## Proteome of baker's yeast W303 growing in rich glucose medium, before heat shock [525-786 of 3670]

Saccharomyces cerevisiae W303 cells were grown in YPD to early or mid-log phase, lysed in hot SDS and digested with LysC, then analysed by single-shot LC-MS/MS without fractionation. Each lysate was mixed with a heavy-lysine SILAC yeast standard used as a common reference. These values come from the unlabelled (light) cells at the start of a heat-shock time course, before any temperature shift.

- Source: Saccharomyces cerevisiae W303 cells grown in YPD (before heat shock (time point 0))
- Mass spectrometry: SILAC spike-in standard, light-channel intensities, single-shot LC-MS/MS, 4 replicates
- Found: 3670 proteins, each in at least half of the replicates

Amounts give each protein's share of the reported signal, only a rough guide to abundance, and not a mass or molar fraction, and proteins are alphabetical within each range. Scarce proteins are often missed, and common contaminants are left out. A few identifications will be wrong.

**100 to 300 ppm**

- AAH1
- AAT1
- ABP1
- ACH1
- ACS1
- ADE16
- ADE57
- ADH2
- AI2
- AIM41
- ALG5
- ALO1
- AMD1
- APE1
- ARG5,6
- ARI1
- ARP3
- BAT2
- BBC1
- BCY1
- BMS1
- BUB1
- CCP1
- CDC53
- CIT1
- CKA2
- CLC1
- CMD1
- COP1
- CPA1
- CPR3
- CRN1
- CRP1
- CTR9
- CUE5
- CWH41
- CYC1
- DHH1
- DLD1
- DNM1
- DOA1
- DOM34
- DRE2
- DST1
- EBP2
- EMC1
- EMC2
- ERG8
- ERP1
- FUN12
- FUR1
- GCV2
- GDE1
- GDI1
- GET3
- GET4
- GFA1
- GGC1
- GPM3
- GSF2
- GUT2
- HMO1
- HNT1
- HSP12
- HSP26
- ICL2
- IDI1
- IDP2
- IMH1
- INP53
- ISW1
- KAE1
- LAP3
- LIP1
- LYS1
- LYS2
- LYS20
- LYS4
- MDM38
- MGM101
- MIA40
- MKT1
- MLP1
- MRPL13
- MRPL15
- MRPL25
- MRPL40
- MSC6
- MSS116
- MTC1
- MTR4
- MYO5
- NFU1
- NHP2
- NOG2
- NOT5
- NPT1
- NUP116
- NUP159
- OSH6
- OST5
- OXP1
- PBP1
- PCK1
- PDA1
- PDR16
- PDX3
- PEP4
- PGM2
- PHB2
- PRD1
- PRE1
- PRP3
- PSP2
- PTC2
- PUB1
- PUF6
- PUP2
- PUS1
- PUS7
- RAS2
- RCK2
- REG1
- RFC1
- RIP1
- RLP7
- RPC40
- RPL8A
- RPL9A
- RPN3
- RPN7
- RPN9
- RPS1A
- RPS28A/RPS28B
- RRB1
- RRP15
- RRP17
- RSC8
- RSM23
- RSR1
- RVB1
- SAC1
- SBA1
- SBP1
- SDH1
- SDH4
- SEC13
- SEC14
- SEC15
- SEC26
- SEC27
- SEC28
- SEC4
- SEC63
- SER1
- SER2
- SEY1
- SHE10
- SHS1
- SHY1
- SLC1
- SMI1
- SMY2
- SNZ1
- SPB1
- SPE3
- SRO9
- SRP72
- SSO1
- STE23
- STO1
- SUI1
- SYH1
- TCP1
- TIF11
- TIF34
- TIM44
- TIM50
- TMA22
- TMA7
- TRP3
- TRZ1
- TUF1
- UFD1
- UTP10
- VMA16
- VPH1
- VPS13
- VPS21
- VTC1
- YAR1
- YBL036C
- YBL072C, RPS8A SGDID:S000000168, Chr II from 89125-88523, reverse complement, Verified ORF, Protein component of the small (40S) ribosomal subunit
- YGR026W
- YNK1
- YNR021W
- YOL098C
- YPL225W
- YPR1
- YPT1
- ZPR1

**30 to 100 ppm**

- ARA1
- ASK10
- ASN2
- BUD21
- CBF5
- CCT4
- CDC28
- CHA1
- COG6
- CPS1
- CTT1
- DCS1
- DJP1
- DUS3
- ENT3
- ESS1
- FAR8
- FPR4
- FUM1
- GCN3
- GPD1
- GPP2
- HCH1
- HIS5
- HRP1
- HSP31
- KRE33
- KRI1
- MAP2
- MCX1
- MGM1
- MRPS28
- MSC1
- NAT1
- NOP12
- NUP145
- NUP85
- OLE1
- PAA1
- PDB1
- PTA1
- RPA43
- RPB2
- RPL10
- RPS29A
- SDH5
- SEC17
- SEC18
- TAF14
- TOM40
- TPS2
- TRM1
- TSL1
- UBP1
- URA1
- VPS4
- YHI9
- YMR315W
- YPR148C
- YPT31
- YTM1